# PA3678 (Probable transcriptional regulator), Pseudomonas aeruginosa

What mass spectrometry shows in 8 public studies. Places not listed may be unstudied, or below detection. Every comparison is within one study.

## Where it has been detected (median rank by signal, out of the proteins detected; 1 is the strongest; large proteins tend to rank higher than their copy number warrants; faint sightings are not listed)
• cultured cells — #1900 of 3300 (6 studies, 1200 to 2300)
• cultured cells (Pseudomonas aeruginosa with Pseudomonas phage WCHPA-P1) — #2000 of 3400 (1 study)
• cultured cells (Pseudomonas aeruginosa with Pseudomonas phage phiKZ) — #2200 of 3300 (1 study)

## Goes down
• Pseudomonas aeruginosa cultured in LB medium to early stationary phase; oxaborole-resistant mutant 5 vs wild type: 1.9-fold (n=4)
• Pseudomonas aeruginosa cultured in LB medium to early stationary phase; oxaborole-resistant mutant 7 vs wild type: 1.8-fold (n=4)
• Pseudomonas aeruginosa cultured in LB medium to early stationary phase; oxaborole-resistant mutant 11 vs wild type: 2.4-fold (n=4)
• Pseudomonas aeruginosa PAO1 cells; 10 µM D3 vs DMSO: 2.2-fold (n=4)

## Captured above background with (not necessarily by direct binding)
• probe-labelled, biotin-enriched proteins from Pseudomonas aeruginosa PAO1 cells; heme probe IW39 vs DMSO, cells grown in minimal medium: 2.1-fold (n=4)